Ubiquitin-conjugating enzyme E2 G1 (Ube2g1) in Rattus norvegicus

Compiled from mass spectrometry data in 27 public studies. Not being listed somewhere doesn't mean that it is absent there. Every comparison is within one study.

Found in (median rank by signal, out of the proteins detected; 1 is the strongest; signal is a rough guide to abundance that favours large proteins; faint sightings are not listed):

  submandibular gland [rank 1600 of 4700 (1 study)]
  heart [rank 1400 of 3200 (4 studies, 650 to 2900)]
  cultured neuronal cells [rank 2000 of 6300 (1 study)]
  INS-1E cells [rank 2900 of 10000 (1 study)]
  right ventricle [rank 2300 of 5300 (1 study)]
  left ventricle [rank 2400 of 5400 (1 study)]
  right atrium [rank 2500 of 5700 (1 study)]
  INS-1 832/13 cells [rank 1900 of 3200 (1 study)]
  spinal cord [rank 2600 of 5500 (4 studies, 2000 to 4500)]
  brain [rank 2700 of 6100 (2 studies, 2000 to 3500)]
  left atrium [rank 2700 of 5600 (1 study)]
  cardiomyocytes [rank 2500 of 4700 (2 studies, 2300 to 2700)]
  thymus [rank 2400 of 3800 (1 study)]
  kidney [rank 3400 of 7300 (3 studies, 3300 to 4300)]
  liver [rank 2800 of 4800 (2 studies, 1600 to 3900)]
  testis [rank 3000 of 5600 (1 study)]
  heart primordium [rank 3400 of 7200 (1 study)]
  primitive heart tube [rank 3500 of 7100 (1 study)]
  NR8383 cells [rank 3300 of 6000 (1 study)]
  INS-1 cells [rank 3400 of 5000 (1 study)]
  lung [rank 4200 of 7600 (2 studies, 3400 to 5000)]
  hippocampus [rank 4700 of 8500 (2 studies, 4400 to 4900)]

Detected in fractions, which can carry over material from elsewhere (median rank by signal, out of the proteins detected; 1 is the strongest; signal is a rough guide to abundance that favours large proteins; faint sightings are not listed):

  INS-1E cells, cytoplasm [rank 1200 of 6800 (1 study)]

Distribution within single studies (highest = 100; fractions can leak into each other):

  fractions of INS-1E cells: cytoplasm 100, whole 22, nucleus 1, membranes 1

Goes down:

  angiotumoroids of primary rat breast tumor cells co-cultured with adipose-derived microvascular fragments in low-attachment culture vs spheroids of primary rat breast tumor cells grown in low-attachment culture | angiotumoroid (tumor cells plus microvascular fragments) vs tumor cell spheroid | 1.5× (n=4)

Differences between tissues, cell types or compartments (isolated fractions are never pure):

  Rattus norvegicus INS-1E cells | cytoplasm vs total lysate | 3.2× higher (n=3)
  Rattus norvegicus INS-1E cells | membrane fraction vs total lysate | 27× lower (n=3)
  Rattus norvegicus INS-1E cells | nucleus vs total lysate | 13× lower (n=3)